ATP19 ATP synthase subunit K, mitochondrial in Saccharomyces cerevisiae

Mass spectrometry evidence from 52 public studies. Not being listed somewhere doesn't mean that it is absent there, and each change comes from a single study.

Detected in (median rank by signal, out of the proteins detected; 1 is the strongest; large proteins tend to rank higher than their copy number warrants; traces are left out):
  colonies: rank 390 of 2500 (1 study)
  cultured cells: rank 1000 of 3400 (42 studies, middle half 680 to 1500)
  meiotic cells: rank 930 of 2600 (1 study)

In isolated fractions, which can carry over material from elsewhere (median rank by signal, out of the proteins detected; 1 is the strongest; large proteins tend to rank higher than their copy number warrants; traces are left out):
  cultured cells, nucleus: rank 200 of 3300 (1 study)
  cultured cells, mitochondria: rank 230 of 2700 (4 studies, 76 to 280)
  cultured cells, 3,000 g pellet: rank 420 of 3900 (1 study)
  cultured cells, 1,000 g pellet: rank 500 of 3900 (1 study)
  cultured cells, vacuoles: rank 500 of 2100 (1 study)
  cultured cells, 6,000 g pellet: rank 1000 of 4000 (1 study)

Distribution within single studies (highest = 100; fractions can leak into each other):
  fractions of cultured cells: 3,000 g pellet 100, 1,000 g pellet 71, 6,000 g pellet 34

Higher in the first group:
  spe1 deletion vs wild type, both under 6 h nitrogen starvation, in Saccharomyces cerevisiae BY4741 yeast cells: 1.6× (n=4)
  oleate vs glucose as carbon source, in whole cells of Saccharomyces cerevisiae strain BY4741: 1.7× (n=4)

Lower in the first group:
  2 h recovery vs YPE growth, wild type, in Saccharomyces cerevisiae cells: 2.1× (n=3)
  8 mM DTT (2 h) vs untreated, in whole-cell homogenate of Saccharomyces cerevisiae (strain SSY122) cells grown in SCD medium: 2.4× (n=3)
  prior heat shock vs no heat shock, 1 h glucose starvation with antimycin A, in haploid Saccharomyces cerevisiae cells grown in SCD medium: 2× (n=4)

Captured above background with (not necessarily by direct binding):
  intermembrane space APEX vs no APEX, wild type, in streptavidin pull-downs of biotinylated proteins from isolated mitochondria of Saccharomyces cerevisiae: quantified only in WT IMS-APEX (n=4)